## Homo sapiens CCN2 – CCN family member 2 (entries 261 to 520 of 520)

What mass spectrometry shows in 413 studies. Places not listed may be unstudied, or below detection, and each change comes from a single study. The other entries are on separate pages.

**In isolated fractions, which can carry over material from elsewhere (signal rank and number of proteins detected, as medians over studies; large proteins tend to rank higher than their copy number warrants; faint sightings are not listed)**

amniotic fluid, depleted of abundant proteins (Homo sapiens with Human cytomegalovirus)	#260 of 960 (1 study)
adipocytes, culture medium	#340 of 1600 (1 study)
ASC52telo cells, extracellular vesicles	#560 of 3700 (1 study)
iPSC-derived cardiomyocytes, culture medium	#360 of 1500 (1 study)
AGS cells, extracellular vesicles (Homo sapiens with Helicobacter pylori)	#380 of 1600 (1 study)
blood plasma, depleted of abundant proteins	#460 of 2200 (3 studies, 380 to 630)
glioblastoma cells, culture medium	#470 of 2400 (1 study)
fibroblasts, organelles	#860 of 6700 (1 study)
aorta, anion exchange late peak	#430 of 1700 (1 study)
pancreatic ductal adenocarcinoma cells, secretome	#600 of 3100 (1 study)
fibroblasts, organelles (Homo sapiens with Murine respirovirus)	#890 of 6700 (1 study)
HEK293 cells, exported nanoparticle-condensate complexes	#590 of 2500 (1 study)
engineered vascular tissue, ECM-enriched extract (guanidine)	#1000 of 7800 (1 study)
IMR-90 cells, soluble fraction	#1000 of 7100 (1 study)
iPSC-derived astrocytes, extracellular vesicles	#800 of 3600 (1 study)
colorectal cancer cell lines, culture medium	#850 of 4100 (1 study)
pancreatic cancer cell lines, culture medium	#810 of 2900 (2 studies, 460 to 1100)
foreskin fibroblasts, nucleus	#1000 of 4500 (1 study)
engineered vascular tissue, soluble extract	#1500 of 8100 (1 study)
LAPC-4 cells, extracellular vesicles	#1400 of 5600 (1 study)
LS1034 cells, culture medium	#1600 of 5700 (1 study)

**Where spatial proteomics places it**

endoplasmic reticulum (UniProt gives secreted and extracellular space)	A549 cells
plasma membrane	SGBS preadipocytes

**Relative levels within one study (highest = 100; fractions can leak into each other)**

thyroid cancer cells 100, central nervous system cancer cell lines 73, liver cancer cell lines 50, ovary cancer cell lines 47, down to autonomic ganglia cancer cell lines 8
HBMEC/ciB cells plasma membrane 100, HBMEC/ciB cells crude membranes 99, hCMEC/D3 cells crude membranes 28, hCMEC/D3 cells plasma membrane 26
HCC1569 cells 100, BT-549 cells 93, HCC1954 cells 24, HCC1187 cells 21, down to LCC2 cells 15
CAL-51 cells 100, HCC1143 cells 72, HCC38 cells 57, MDA-MB-157 cells 47, down to T47D cells 25
BT-549 cells 100, HCC1599 cells 73, MDA-MB-231 cells 64, SUM185PE cells 34, down to HCC2157 cells 26
hepatic stellate cells 100, liver sinusoidal endothelial cells 15
foreskin fibroblasts 100, embryoid bodies 74, induced pluripotent stem cells 42
induced pluripotent stem cells 100, HT-29 cells 34, RKO cells 22
foreskin fibroblasts 100, embryoid bodies 49, embryonic stem cells 41
foreskin fibroblasts 100, embryonic stem cells 35, embryoid bodies 26
ECRF24 cells 100, ACHN cells 21, Caki-2 cells 18, Caki-1 cells 3
KOPN-8 cells 100, COG-LL-355h cells 50, 697 cells 35, HAL-01 cells 32, down to Jurkat cells 4
iPSC-derived endothelial cells 100, HUVEC 39, induced pluripotent stem cells 3
stromal vascular fraction 100
SNU-182 cells 100, SNU-387 cells 28, HepG2 cells 24, PH5CH hepatocytes 21, down to HuH-6 cells 1
LPS141 cells 100, NCI-H2030 cells 46, SK-MEL-2 cells 40, SK-MEL-147 cells 25, down to MCF7 cells 5
lung cancer cell lines culture medium 100, cancer-associated fibroblasts culture medium 72, colorectal cancer cell lines culture medium 49, pancreatic cancer cell lines culture medium 36
PANC-1 cells 100, SW1990 cells 52, Panc 10.05 cells 6, MIA PaCa-2 cells 5, down to AsPC-1 cells 2
SNU-182 cells 100, PH5CM-LTb1 cells 60, PH5CH-LTm cells 54, SNU-387 cells 28, down to Huh-6 cells 1
NCI-H23 cells culture medium 100, NCI-H1975 cells culture medium 31, NCI-H1437 cells culture medium 20
GIN31 cells membranes 100, astrocytes membranes 51, GIN8 cells membranes 15
pancreatic stellate cells 100, PANC-1 and stellate cell co-culture 16
pancreatic stellate cells 100, PANC-1 and stellate cell co-culture 12
ES-2 cells 100, KURAMOCHI cells 78, SK-OV-3 cells 19
BT-549 cells 100, MDA-MB-231 cells 26, MCF10A cells 4
fractions of MDA-MB-231 cells: large extracellular vesicles 100, small extracellular vesicles 92, blebbisomes 40, motile vesicles 35

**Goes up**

riboflavin-deficient vs 1 µM riboflavin medium, 96 h [human A375 melanoma cells]: 1.9-fold (n=5)
doxycycline-induced EWSR1-FLI1 knockdown vs untreated [human A673 Ewing sarcoma cells with doxycycline-inducible EWSR1-FLI1 shRNA]: 2.2-fold (n=3)
TGF-β1 (2 ng/ml, days 7-13) vs untreated, both at day 13 [primary human alveolar type 2 epithelial cells cultured in decellularized human lung slices (newly synthesized proteins)]: 7.8-fold (n=4)
dexamethasone vs no dexamethasone, both with mechanical injury [culture medium of human articular cartilage explants]: 28-fold (n=2, technical repeats)
osteogenic induction for 14 days vs growth medium (day 0), mock control cells [human ASC/TERT1 adipose-derived mesenchymal stem cells carrying an empty vector]: 16-fold (n=3)
osteogenic induction for 14 days vs growth medium (day 0), control shRNA cells [human ASC/TERT1 adipose-derived mesenchymal stem cells carrying a control shRNA vector]: 4.9-fold (n=3)
5 µM CdCl2 (24 h) vs untreated [human BEAS-2B bronchial epithelial cells]: quantified only in 5 µM Cd (n=6)
active MSC-EV preparations vs platelet lysate EV control [extracellular vesicles from conditioned medium of human bone marrow mesenchymal stromal cells vs extracellular vesicles prepared from unconditioned platelet lysate-supplemented culture medium]: 8.3-fold (n=3)
BT-549 triple-negative breast cancer cells vs non-tumorigenic MCF-10A cells [human BT-549 breast cancer cells vs human MCF-10A breast epithelial cells]: 28-fold (n=9)
3D culture vs 2D culture [human C3A hepatocellular carcinoma cells]: 4.6-fold (n=3)
ancestral SARS-CoV-2 (7 days) vs not infected [human Calu-3 lung adenocarcinoma cells]: 1.4-fold (n=3)
alpha variant SARS-CoV-2 (7 days) vs not infected [human Calu-3 lung adenocarcinoma cells]: 3.5-fold (n=3)
1 µM Compound X (18 h) vs DMSO vehicle [primary human intrahepatic cholangiocytes grown in culture]: 1.6-fold (n=3)
3 µM Compound X (18 h) vs DMSO vehicle [primary human intrahepatic cholangiocytes grown in culture]: 3.2-fold (n=3)
1% O2 vs 20% O2 for 7 days [primary human coronary artery endothelial cells cultured for 7 days]: 2.4-fold (n=5)
wild-type anastellin (30 µM, 24 h) vs untreated [conditioned basal media from primary human coronary artery smooth muscle cells]: 5.3-fold (n=3)
L37AY40A mutant anastellin (30 µM, 24 h) vs untreated [conditioned basal media from primary human coronary artery smooth muscle cells]: 3.6-fold (n=3)
Torin vs DMSO [cultured human cells (FamC set)]: 1.8-fold (n=4)
Torin vs DMSO [cultured human cells (FamB set)]: 1.8-fold (n=4)
Torin plus CK2 inhibitor vs Torin alone [cultured human cells (FamB set)]: 1.4-fold (n=4)
Torin plus ATR inhibitor vs Torin alone [cultured human cells (FamB set)]: 2.8-fold (n=4)
conversion into adipocyte-like cells vs non-converted fibroblasts [normal human dermal fibroblasts cultured in vitro]: 2.4-fold (n=6)
embryoid bodies vs iPSCs [embryoid bodies differentiated from human hi12 iPSCs vs human hi12 induced pluripotent stem cells]: 1.7-fold (n=3)
neoplastic parenchyma vs histologically healthy acinar parenchyma [microdissected parenchymal regions of pancreas from pancreatic ductal adenocarcinoma patients]: 2.3-fold (n=9)
1 uM niclosamide vs DMSO [human foreskin fibroblasts (HFF)]: 3-fold (n=3, technical repeats)
10 uM niclosamide vs DMSO [human foreskin fibroblasts (HFF)]: 3-fold (n=3, technical repeats)
5 µM FRB44 vs untreated [patient-derived GNS166 glioma stem cells cultured as adherent neural stem cell cultures]: 2.3-fold (n=4)
5 µM FRB56 vs untreated [patient-derived GNS166 glioma stem cells cultured as adherent neural stem cell cultures]: 2.2-fold (n=4)
chloroquine vs untreated [human Hap1 cells]: 7.9-fold (n=2)
chloroquine vs untreated, both DDI2 knockout [human Hap1 cells]: 15-fold (n=2)
ATP5F1B knockout vs wild type [human HEK293 cells]: quantified only in ATP5F1B KO (n=3)
SDHA knockout vs control [human HEK293 cells]: quantified only in SDHA KO (n=3)
hypoxia (1% O2, 1 week) vs normoxia (21% O2) [human HEK293 wild-type cells]: 3.1-fold (n=3)
acetaminophen plus interleukin-6 vs interleukin-6 alone [human HepG2 hepatoma cells]: 3.9-fold (n=3)
acetaminophen vs DMSO vehicle [human HepG2 hepatoma cells]: 5.1-fold (n=3)
vaccinia virus 4 h vs 18 h mock [human HFFF-TERT fibroblasts]: 2-fold (n=3)
vaccinia virus 6 h vs 18 h mock [human HFFF-TERT fibroblasts]: 1.6-fold (n=3)
vaccinia virus vs mock, both with AraC for 6 h [human HFFF-TERT fibroblasts]: 1.4-fold (n=3)
MG132 (from 2 h after infection) vs no MG132, in vaccinia virus infection at 12 h [human HFFF-TERT fibroblasts]: 1.9-fold (n=3)
MVA infection with cytosine arabinoside (18 h) vs mock-infected [human HFFF-TERT telomerase-immortalised foreskin fibroblasts]: 2.2-fold (n=2)
heat-inactivated MVA (18 h) vs mock-infected [human HFFF-TERT telomerase-immortalised foreskin fibroblasts]: 1.7-fold (n=2)
CD44 siRNA knockdown vs control [human Hs578T breast cancer cells]: 1.9-fold (n=3)
elesclomol with CuCl2 vs vehicle (DMSO) [human HT-1080 fibrosarcoma cells]: 2.9-fold (n=3)
NCGC-6782 (1 µM, 24 h) vs DMSO [human HT-1080 cells]: 2.1-fold (n=4)
ionizing radiation-induced senescence vs proliferating cells [human hTERT RPE-1 retinal pigment epithelial cells]: 2.1-fold (n=4)
SARS-CoV infection (24 h) vs mock [human Huh7 hepatoma cells]: 1.6-fold (n=3)
day 14 of neuronal induction vs undifferentiated iPSCs [human iPSC-derived cells carrying doxycycline-inducible NGN2, cultured feeder-free]: 4.1-fold (n=3)
pro-fibrotic conditions (no bFGF, higher seeding density) vs control (bFGF) [decellularized extracellular matrix deposited by iPSC-derived cardiac fibroblasts]: 3.5-fold (n=3)
day 60 vs day 5 of maturation, cTnC D65A mutant [human iPSC-derived cardiomyocytes]: 9.5-fold (n=3)
iPSC-derived endothelial cells (day 21) vs undifferentiated iPSCs [human iPSC-derived endothelial cells vs human induced pluripotent stem cells]: 33-fold (n=3)
erdafitinib-resistant vs parental [human JMSU1 bladder cancer cells]: 2.8-fold (n=3)
chronic BRAF-inhibitor resistant vs parental, both DMSO-treated [human K029A melanoma cells]: 4.1-fold (n=3)
PUM2 siRNA vs non-targeting siRNA [human KGN granulosa tumor cells]: 2-fold (n=3)
hypoxia (1% O2, 48 h) vs normoxia at day 20 [iPSC-derived kidney organoids at day 20 of differentiation]: 5.4-fold (n=4)
TGF-β1 (48 h) vs untreated [culture medium of human kidney PDGFRβ+ mesenchymal cells]: 1.4-fold (n=3)
TGF-β1 (72 h) vs untreated [culture medium of human kidney PDGFRβ+ mesenchymal cells]: 1.4-fold (n=3)
TGF-β1 (96 h) vs untreated [culture medium of human kidney PDGFRβ+ mesenchymal cells]: 1.6-fold (n=3)
TGFb vs serum-free medium alone [human LX2 hepatic stellate cells]: 2.9-fold (n=3)
TGF-β1 vs untreated [human LX-2 hepatic stellate cell line lysates]: 2.5-fold (n=6)
TGF-β1 vs untreated [conditioned medium of human LX-2 hepatic stellate cell line]: 2.5-fold (n=4)
doxycycline-induced expanded PABPN1 (Ala16) vs vehicle [soluble nuclear fraction of human MB135 myoblasts with inducible PABPN1 Ala16]: 1.8-fold (n=3)
palbociclib (7 days) vs DMSO, in serum-containing medium [human MDA-MB-231 breast cancer cells]: 1.6-fold (n=2)
MDA-MB-231 triple-negative breast cancer cells vs non-tumorigenic MCF-10A cells [human MDA-MB-231 breast cancer cells vs human MCF-10A breast epithelial cells]: 6.8-fold (n=9)
WEHI-092 (10 µM, 24 h) vs DMSO [human MDA-MB-231 breast cancer cells]: 1.5-fold (n=5)
WEHI-092 (24 h) vs DMSO [human MDA-MB-231 breast cancer cells]: 1.5-fold (n=5)
doxycycline-induced EWSR1-FLI1 knockdown vs untreated [human MHH-ES-1 Ewing sarcoma cells with doxycycline-inducible EWSR1-FLI1 shRNA]: 4.2-fold (n=3)
TGFb1 (20 ng/ml, 5 h) vs untreated, both with control siRNA [conditioned medium of immortalized Duchenne muscular dystrophy human myotubes]: 9-fold (n=3)
TGFb1 (20 ng/ml, 5 h) vs untreated, both with SETDB1 knockdown [conditioned medium of immortalized Duchenne muscular dystrophy human myotubes]: 11-fold (n=3)
CDS2 knockout vs control sgRNA [human NCI-H2030 lung cancer cells]: 2.3-fold (n=4)
PRLX-93936 (500 nM, 10 h) vs DMSO [human PANC-1 pancreatic cancer cells]: 2.9-fold (n=3)
RMC-7977 (168 h) vs DMSO [human PANC-1 pancreatic cancer cells]: 1.5-fold (n=3)
500 nM brequinar (24 h) vs DMSO [human PaTu-8988T pancreatic cancer cells]: 1.6-fold (n=3)
doxycycline-induced EWSR1-FLI1 knockdown vs untreated [human RD-ES Ewing sarcoma cells with doxycycline-inducible EWSR1-FLI1 shRNA]: 1.7-fold (n=3)
day 18 vs day 0 of neuronal induction, 2D culture [human ReNcell neural stem cells differentiated into neurons]: 3-fold (n=2)
day 8 vs day 0 of neuronal induction, 3D culture [human ReNcell neural stem cells differentiated into neurons]: 3.4-fold (n=2)
day 18 vs day 0 of neuronal induction, 3D culture [human ReNcell neural stem cells differentiated into neurons]: 4-fold (n=2)
12 h after enzymatic dissociation vs undissociated monolayer [human induced pluripotent stem cell-derived retinal pigment epithelium monolayers]: 2.1-fold (n=3)
CDS2 knockout vs control sgRNA [human SK-MEL-2 melanoma cells]: 1.7-fold (n=4)
MZ1-resistant vs parental [human SUM159 breast cancer cells]: 5.4-fold (n=4)
MVA infection (4 h) vs mock-infected (4 h) [PMA-differentiated human THP-1 macrophages]: 1.9-fold (n=2)
MVA infection (12 h) vs mock-infected (12 h) [PMA-differentiated human THP-1 macrophages]: 5.5-fold (n=2)
MVA infection with cytosine arabinoside (12 h) vs mock-infected (12 h) [PMA-differentiated human THP-1 macrophages]: 6.7-fold (n=2)
chloroquine vs untreated [small extracellular vesicles from human triple-negative breast cancer cells]: 1.8-fold (n=3)
temozolomide for 6 days vs untreated [human U251 glioblastoma cells under continuous temozolomide treatment]: 1.5-fold (n=5)
temozolomide for 21 days vs untreated [human U251 glioblastoma cells under continuous temozolomide treatment]: 2.2-fold (n=5)
Nutlin-3a (24 h) vs DMSO, in parental cells [human U2OS osteosarcoma cells]: 1.9-fold (n=10)
Nutlin-3a (24 h) vs DMSO, in RFX7 knock-out cells [human U2OS osteosarcoma cells]: 1.9-fold (n=10)
EL133 vs DMSO [human U2OS cells]: 1.7-fold (n=4)
CKD stage 5 vs CKD stage 1 [urine of adult people]: 3.9-fold (n=9)
GRASP55 knockout vs wild type [secreted proteins in culture medium of human WI-26 fibroblasts]: 2.3-fold (n=4)

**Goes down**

6 Gy irradiation (48 h) vs untreated, in PBRM1 knockout cells [human 1BR3-hTERT immortalized fibroblasts]: 2-fold (n=2)
ITM2B knockdown vs control [migrasomes purified from human 786-O renal carcinoma cells]: 1.5-fold (n=3)
12 h vs 0 h in culture, untreated [human A375 melanoma cells]: 1.6-fold (n=3)
vemurafenib (24 h) vs untreated [human A375 melanoma cells]: 2-fold (n=3)
influenza A virus infection (18 h) vs mock [human A549 cells]: 2.6-fold (n=3)
HSL siRNA knockdown vs control GFP siRNA [conditioned medium of human adipocytes differentiated in culture from adipose-derived stem cells]: 2.5-fold (n=8)
adrenocortical tumour vs normal adrenal tissue [adrenal gland tissue from children]: 2.5-fold (n=32)
nsp15 H235A EndoU mutant vs wild-type SARS-CoV-2 (72 h) [human stem cell-derived lung alveolar type II epithelial cells]: 1.7-fold (n=3)
nsp15 K290A EndoU mutant vs wild-type SARS-CoV-2 (72 h) [human stem cell-derived lung alveolar type II epithelial cells]: 2.3-fold (n=3)
myelomeningocele vs healthy fetuses [amniotic fluid supernatant from human fetal pregnancies]: 2-fold (n=18)
SARS-CoV-2 infection vs mock [primary human brain astrocytes cultured from healthy cortical tissue]: 1.8-fold (n=3)
HIV-1 and SARS-CoV-2 co-infection vs mock [primary human brain astrocytes cultured from healthy cortical tissue]: 1.8-fold (n=3)
CHIR99021 vs untreated [concentrated conditioned medium of human bone marrow-derived multipotent stromal cells cultured in serum-free medium]: 3.3-fold (n=4)
CHIR99021 plus IFN-gamma vs untreated [concentrated conditioned medium of human bone marrow-derived multipotent stromal cells cultured in serum-free medium]: 3.3-fold (n=4)
CHIR99021 plus IFN-gamma vs IFN-gamma alone [concentrated conditioned medium of human bone marrow-derived multipotent stromal cells cultured in serum-free medium]: 3.1-fold (n=4)
directed maturation protocol vs serum-free protocol [human pluripotent stem cell-derived cardiac organoids]: 1.7-fold (n=4)
FBL knockdown vs scrambled control, 48 h [cultured human cells]: 1.6-fold (n=3)
FBL knockdown vs scrambled control, 96 h [cultured human cells]: 1.9-fold (n=3)
100 µM vemurafenib vs DMSO control (1 h) [cultured human dermal microvascular endothelial cells from foreskin]: 1.5-fold (n=3)
14 days of differentiation (PBS) vs undifferentiated [human neural stem cells differentiated in culture for 14 days vs human neural stem cells in culture]: 3.9-fold (n=3)
30 days of differentiation vs undifferentiated stem cells [human neocortex-derived neuroepithelial stem cell cultures]: 13-fold (n=3)
60 days of differentiation vs undifferentiated stem cells [human neocortex-derived neuroepithelial stem cell cultures]: 11-fold (n=3)
90 days of differentiation vs undifferentiated stem cells [human neocortex-derived neuroepithelial stem cell cultures]: 14-fold (n=3)
120 days of differentiation vs undifferentiated stem cells [human neocortex-derived neuroepithelial stem cell cultures]: 7.9-fold (n=2)
rosiglitazone vs solvent control [adipocytes differentiated in culture from stromal vascular fraction cells of human subcutaneous adipose tissue]: 4.6-fold (n=7)
embryoid body differentiation vs undifferentiated stem cells [embryoid bodies differentiated from human HS980 embryonic stem cells vs human HS980 embryonic stem cells]: 1.3-fold (n=3)
5 µM clomiphene citrate (24 h) vs untreated [secretome of human fallopian tube secretory epithelial cells expanded in culture from tubal tissue]: 1.6-fold (n=3)
Sendai virus (8 h) vs uninfected [human fibroblast cells]: 1.5-fold (n=2)
HSV-1 RF (3 h) vs mock [cytoplasmic fraction of primary human foreskin fibroblasts]: 1.6-fold (n=3)
HSV-1 RF (3 h) vs mock [nuclear fraction of primary human foreskin fibroblasts]: 1.9-fold (n=3)
diclofenac plus interleukin-6 vs interleukin-6 alone [human HepG2 hepatoma cells]: 1.8-fold (n=3)
diclofenac vs DMSO vehicle [human HepG2 hepatoma cells]: 1.6-fold (n=3)
narciclasine (24 h) vs DMSO [human HMC3 microglial cells]: 8-fold (n=3)
Torin2 (24 h) vs DMSO [human HMC3 microglial cells]: 5-fold (n=3)
PRDX6 siRNA vs non-targeting siRNA, in senescent cells [ionizing radiation-induced senescent human hTERT RPE-1 cells]: 3.8-fold (n=8)
15 h (M/early G1) vs 0 h after release from palbociclib arrest [human hTERT-RPE-1 cells synchronised with palbociclib]: 1.3-fold (n=2)
5 uM alpha-amanitin (24 h) vs DMSO control [secretome (conditioned medium) of human Huh-7 cells]: 3.8-fold (n=2)
replicative senescent vs proliferative [NP-40-insoluble fraction of human IMR90 lung fibroblasts]: 2-fold (n=4)
replicative senescent vs proliferative, both ATP-supplemented [NP-40-insoluble fraction of human IMR90 lung fibroblasts]: 1.7-fold (n=4)
replicative senescent vs proliferative [NP-40-soluble fraction of human IMR90 lung fibroblasts]: 2-fold (n=4)
replicative senescent vs proliferative, both ATP-supplemented [NP-40-soluble fraction of human IMR90 lung fibroblasts]: 1.8-fold (n=4)
replicative senescent vs proliferative [total lysate of human IMR90 lung fibroblasts]: 1.8-fold (n=4)
DMAG-17 (3 days) vs untreated [proliferative early-passage human IMR90 lung fibroblasts]: 1.9-fold (n=3)
hydrogen peroxide (2 h, lysed 24 h later) vs untreated [proliferative early-passage human IMR90 lung fibroblasts]: 3.7-fold (n=3)
replicative senescence vs proliferative cells [human IMR90 lung fibroblasts]: 1.7-fold (n=4)
replicative senescence vs proliferative [human IMR90 lung fibroblasts]: 1.6-fold (n=4)
replicative senescence vs proliferative, both treated with 8 uM Bortezomib for 4 h [human IMR90 lung fibroblasts]: 1.6-fold (n=4)
induced hepatocytes vs iPSCs, both control [induced hepatocytes differentiated from human iPSCs in culture vs human induced pluripotent stem cells]: quantified only in iPSC control (n=5)
Ngn2-induced neurons (18 days) vs hiPSCs [human hiPSC-derived Ngn2-induced neurons vs human hiPSCs]: 10-fold (n=2)
iPSC 201B7 vs parental dermal fibroblasts [human induced pluripotent stem cells 201B7 vs human dermal fibroblasts HDF1388 in culture]: 2.1-fold (n=3)
passage 0 vs day 17 of differentiation [human induced pluripotent stem cells differentiated into keratinocytes in culture]: 2.7-fold (n=5)
day 3 of neuronal differentiation vs undifferentiated iPSCs [human KOLF2.1J iPSCs differentiated into neurons in culture]: 1.5-fold (n=5)
day 7 of neuronal differentiation vs undifferentiated iPSCs [human KOLF2.1J iPSCs differentiated into neurons in culture]: 2-fold (n=5)
day 14 of neuronal differentiation vs undifferentiated iPSCs [human KOLF2.1J iPSCs differentiated into neurons in culture]: 2.8-fold (n=5)
day 21 of neuronal differentiation vs undifferentiated iPSCs [human KOLF2.1J iPSCs differentiated into neurons in culture]: 3.4-fold (n=5)
day 4 of differentiation vs day 0 iPSCs [human Ff-I01 iPSCs differentiated into hepatocyte-like cells in 2D culture]: 2.5-fold (n=2)
pitavastatin (24 h) vs DMSO, in LacZ-expressing cells [chronically BRAF-inhibitor adapted human K029A melanoma cells]: 1.6-fold (n=3)
50 µM forskolin (24 h) vs ethanol solvent control [human KGN granulosa tumor cells]: 3.3-fold (n=3)
differentiation day 1 (24 h) vs proliferating myoblasts (day -1) [immortalized human KM155C25 skeletal muscle satellite cells]: 5-fold (n=3)
differentiation day 2 (48 h) vs proliferating myoblasts (day -1) [immortalized human KM155C25 skeletal muscle satellite cells]: 4.8-fold (n=3)
differentiation day 3 (72 h) vs proliferating myoblasts (day -1) [immortalized human KM155C25 skeletal muscle satellite cells]: 3.3-fold (n=3)
differentiation day 4 (96 h) vs proliferating myoblasts (day -1) [immortalized human KM155C25 skeletal muscle satellite cells]: 2.2-fold (n=3)
CL1-5 cell line vs CL1-0 cell line [membrane proteins from human lung adenocarcinoma cell lines]: quantified only in CL1-0 (n=3)
A-83-01 vs no inhibitor, both with TGFb [human LX2 hepatic stellate cells]: 3.1-fold (n=3)
25% cell-free amniotic fluid vs none, both with TGFb [human LX2 hepatic stellate cells]: 2.5-fold (n=3)
palbociclib (7 days) vs DMSO [serum-free culture medium of human MDA-MB-231 breast cancer cells]: 1.7-fold (n=3)
FBL siRNA vs control siRNA (72 h) [human MDA-MB-231 breast cancer cells]: 1.8-fold (n=5)
radioresistant vs parental (radiosensitive) [human MDA-MB-231 triple-negative breast cancer cells]: 3.1-fold (n=3)
baicalein vs control, both stimulated with TGF-β1 [human MRC-5 lung fibroblast cells]: 1.9-fold (n=3)
HPV8-E7 wild type vs empty vector [culture supernatant of human N/TERT keratinocytes grown on fibronectin]: 1.5-fold (n=6)
MEK inhibitor (72 h) vs DMSO [human high-grade serous ovarian cancer cells]: quantified only in DMSO (n=3)
RMC-7977 (24 h) vs DMSO [human PANC-1 pancreatic cancer cells]: 2-fold (n=3)
PDGFB vs DMSO [conditioned medium of human pancreatic stellate cells]: 2-fold (n=3)
SHP099 vs DMSO [conditioned medium of human pancreatic stellate cells]: 1.7-fold (n=3)
crenolanib vs PDGFB [conditioned medium of human pancreatic stellate cells]: 2.4-fold (n=3)
compound T (48 h) vs DMSO [human PC3 cells]: 2.6-fold (n=3)
diclofenac (6 h) vs untreated [primary human hepatocytes in culture]: quantified only in untreated (n=3)
palbociclib alone (enlarged) vs palbociclib plus Torin1 for 6 days [human RPE1 cells arrested in G1 with palbociclib]: 2.2-fold (n=3)
enlarged cells vs contact-inhibited cells, both in palbociclib for 6 days [human RPE1 cells arrested in G1 with palbociclib]: 1.5-fold (n=3)
10 µM TBBPS vs DMSO (8 days) [in vitro differentiated human SGBS adipocytes]: 1.6-fold (n=4)
differentiation for 10 days vs undifferentiated, wild type [human SH-SY5Y neuroblastoma cells]: 1.6-fold (n=3)
GPX1 shRNA knockdown vs non-targeting control shRNA [human T-5H-FC#1 myxoid liposarcoma model cells transduced with lentiviral shRNA, grown as adherent monolayer cultures]: 2.2-fold (n=3)
10 µM L41 (72 h) vs untreated [human U251 glioblastoma cells]: 2.2-fold (n=3)
H2O2 (60 min) vs untreated [chromatin fraction of human U2OS cells]: 4.5-fold (n=4)
1 mM glyoxal (48 h) vs untreated [primary human umbilical vein endothelial cells (HUVEC)]: 1.6-fold (n=4)
1 mM glyoxal (48 h) vs untreated [primary human umbilical vein endothelial cells (HUVEC) cultured in vitro]: 1.9-fold (n=4)
TBXT-inhibiting DARPin D4 vs control DARPin E3_5, both with non-targeting sgRNA [human UM-Chor1 chordoma cells expressing Cas9]: 2.3-fold (n=3)
TBXT-inhibiting DARPin D4 vs control DARPin E3_5, both with IGFBP3 knockout [human UM-Chor1 chordoma cells expressing Cas9]: 2.9-fold (n=3)

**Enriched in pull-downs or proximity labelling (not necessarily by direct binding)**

AHA-labeled newly synthesized protein enrichment vs methionine-only negative control, both untreated [newly synthesized proteins enriched by click chemistry from culture medium of human A375 melanoma cells]: quantified only in AHA control (n=4)
TMEM192-HA Lyso-IP of wild type cells vs cells without HA tag [anti-HA Lyso-IP from human ARPE19 cells]: quantified only in wild type (n=4)
LNA phosphorothioate SSO pull-down vs beads alone [streptavidin bead pull-downs from lysates of differentiated human KM571 muscle cells]: quantified only in LNA SSO (n=3)
biotinylated glycoproteins vs non-biotinylated background, parental cells [culture medium of human 293T cells]: 6.1-fold (n=4)
biotinylated glycoproteins vs non-biotinylated background, TECPR2 mutant cells [culture medium of human 293T cells]: 8.2-fold (n=4)
FLAG-TAZ S89A pull-down vs GFP control pull-down [anti-FLAG pull-downs from human umbilical vein endothelial cells (HUVECs) transduced with adenovirus]: 3-fold (n=3)
FLAG-YAP S127A pull-down vs GFP control pull-down [anti-FLAG pull-downs from human umbilical vein endothelial cells (HUVECs) transduced with adenovirus]: 2.8-fold (n=3)
G3BP1-APEX vs NES-APEX pull-down, both with DMSO and arsenate stress [streptavidin pull-downs of APEX-biotinylated proteins from tetracycline-induced human U2OS cells under sodium arsenate stress]: quantified only in G3BP1-APEX DMSO (n=3)
G3BP1-APEX vs NES-APEX pull-down, both with QUMA-1 and arsenate stress [streptavidin pull-downs of APEX-biotinylated proteins from tetracycline-induced human U2OS cells under sodium arsenate stress]: quantified only in G3BP1-APEX QUMA-1 (n=4)

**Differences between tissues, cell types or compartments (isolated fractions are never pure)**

late vs early endosomes, infected without amphotericin B [Homo sapiens A549 cells]: 2.8-fold lower (n=3)
blood outgrowth endothelial cells vs umbilical vein endothelial cells, both untreated [Homo sapiens]: 3.4-fold higher (n=3)
density fraction 4 (endo-lysosomal-enriched EVs) vs fraction 1 (plasma membrane-enriched EVs) [extracellular vesicles isolated by density gradient from postmortem brain tissue of individuals with Alzheimer's disease]: 2-fold lower (n=8)
CAF secretome vs colorectal cancer cell secretome [Homo sapiens culture medium]: 1.4-fold higher (n=9)
cultured fibroblasts vs cultured keratinocytes [Homo sapiens]: quantified only in fibroblasts (n=5)
fibroblasts vs iPSCs [Homo sapiens]: 2.3-fold higher (n=3)
foreskin fibroblasts vs H9 embryonic stem cells [Homo sapiens]: 2.4-fold higher (n=3)
foreskin fibroblasts vs HS980 embryonic stem cells [Homo sapiens]: 2.9-fold higher (n=3)
nuclear vs cytoplasmic fraction, mock-infected [Homo sapiens foreskin fibroblasts]: 2.7-fold higher (n=3)
HBMEC/ciB vs hCMEC/D3 plasma membrane [Homo sapiens plasma membrane]: 3.9-fold higher (n=3)
immortalized HCMEC/D3 cells vs primary HBMVEC [Homo sapiens]: 1.9-fold lower (n=3)
hepatic stellate cells vs hepatocytes [Homo sapiens]: quantified only in Stellate cells (n=3)
HLE cells vs PH5CH hepatocytes [Homo sapiens]: 1.8-fold lower (n=3)
HT-29 cells vs iPSCs [Homo sapiens]: 2.9-fold lower (n=3)
HUVECs vs iPSCs [Homo sapiens]: 11-fold higher (n=3)
KURAMOCHI vs OVSAHO cells [Homo sapiens]: quantified only in KURAMOCHI (n=6)
KURAMOCHI vs NIHOVCAR3 cells [Homo sapiens]: 2.7-fold higher (n=6)
KURAMOCHI vs CAOV3 cells [Homo sapiens]: quantified only in KURAMOCHI (n=6)
MoVes vs small EVs [extracellular vesicles from human MDA-MB-231 breast cancer cells]: 2.5-fold lower (n=3)
extracellular vesicle fraction vs soluble factor fraction [serum-free conditioned medium of human MRC5 lung fibroblasts]: 5.7-fold lower (n=5)
RKO cells vs iPSCs [Homo sapiens]: 4.5-fold lower (n=3)
whole adipose tissue vs stromal vascular fraction [Homo sapiens]: 4.6-fold lower (n=7)

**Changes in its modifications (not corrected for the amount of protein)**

K282 acetylation (P29279): MS-275 (3 µM, 24 h) vs untreated [human HAP1 cells]: 1.8-fold higher (n=3)
K282 acetylation (P29279): HDAC3 knockout with catalytically inactive HDAC3 vs wild type [human HAP1 cells]: 5.1-fold higher (n=3)